fdhE – Protein FdhE, Escherichia coli

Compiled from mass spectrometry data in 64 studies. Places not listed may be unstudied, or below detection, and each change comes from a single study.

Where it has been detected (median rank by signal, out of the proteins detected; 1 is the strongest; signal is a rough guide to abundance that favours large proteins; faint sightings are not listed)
- cultured cells (Escherichia coli with Escherichia virus T7) [#480 of 2700 (1 study)]
- cultured cells (Escherichia coli with Piromyces finnis) [#380 of 1600 (1 study)]
- cultured cells [#720 of 1800 (56 studies, middle half 500 to 870)]
- adhered cells [#630 of 950 (1 study)]
- cultured cells (Escherichia coli with Eggerthella lenta) [#860 of 1300 (1 study)]
- biofilm [#1100 of 2100 (2 studies, 670 to 1600)]
- cultured cells (Escherichia coli with Escherichia phage hildybeyeler) [#1200 of 2400 (1 study)]

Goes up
- Escherichia coli K-12 cells growing in LB; 90 min outgrowth vs stationary phase (0 min): 2.3x (n=2)
- 20S particles from sucrose gradients of Escherichia coli K-12 cells vs 30S ribosomal particles from sucrose gradients of Escherichia coli K-12 cells; 20S particles vs 30S particles, both in rneΔMTS strain: 2.4x (n=3)
- Escherichia coli K-12 MG1655 cultures; 5x rnpA49 amplification vs rnpA49 parent, both at 30 C: 1.4x (n=2)
- engineered formatotrophic Escherichia coli K4 strains carrying the mevalonate pathway plasmid; evolved K4Me1 vs K4e parental strain, during mevalonate production: 1.6x (n=4)
- engineered formatotrophic Escherichia coli K4 strains carrying the mevalonate pathway plasmid; evolved K4Me2 vs K4e parental strain, during mevalonate production: 1.9x (n=4)
- engineered formatotrophic Escherichia coli K4 strains; evolved K4Me1 vs K4e parental strain: 3.1x (n=3)
- engineered formatotrophic Escherichia coli K4 strains; evolved K4Me2 vs K4e parental strain: 2.7x (n=3)
- human SNU-C5 colorectal cancer cells; EPEC-1 TirAA infection (2 h) vs uninfected: 9.6x (n=2)

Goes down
- Escherichia coli W3110 Δrha cells carrying a rhamnose-inducible expression vector, grown in LB; periplasmic hGH production (DsbA signal peptide) vs empty vector: 4.8x (n=3)
- Escherichia coli W3110 Δrha cells carrying a rhamnose-inducible expression vector, grown in LB; periplasmic hGH production (Hbp signal peptide) vs empty vector: 1.7x (n=3)
- Escherichia coli W3110 Δrha cells carrying a rhamnose-inducible expression vector, grown in LB; periplasmic hGH production (OmpA signal peptide) vs empty vector: 2.8x (n=3)
- Escherichia coli W3110 Δrha cells carrying a rhamnose-inducible expression vector, grown in LB; periplasmic hGH production (PhoA signal peptide) vs empty vector: 3.5x (n=3)
- Escherichia coli K-12 DH5α cells grown in M9LB medium; early stationary phase vs exponential phase: 1.3x (n=3)
- Escherichia coli K-12 MG1655 cultures; lon E240K suppressor vs rnpA49 parent, both at 40 C: 1.8x (n=2)

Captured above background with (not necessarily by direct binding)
- soluble lysate of Escherichia coli on Ni-NTA columns; Resc4 pull-down vs column without bait: 3.4x (n=2)